## PDXK (Pyridoxal kinase) in Macaca fascicularis

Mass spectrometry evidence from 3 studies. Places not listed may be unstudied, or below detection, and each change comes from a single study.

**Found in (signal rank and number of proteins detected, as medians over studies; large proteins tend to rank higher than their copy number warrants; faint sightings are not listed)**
• cerebral cortex  no. 510 of 5300 (1 study)
• spinal cord  no. 690 of 5200 (1 study)
• liver  no. 1900 of 4300 (1 study)

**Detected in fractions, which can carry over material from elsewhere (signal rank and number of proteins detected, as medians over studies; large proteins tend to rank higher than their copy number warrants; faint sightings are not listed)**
• cerebral cortex, synaptosomes  no. 680 of 7900 (1 study)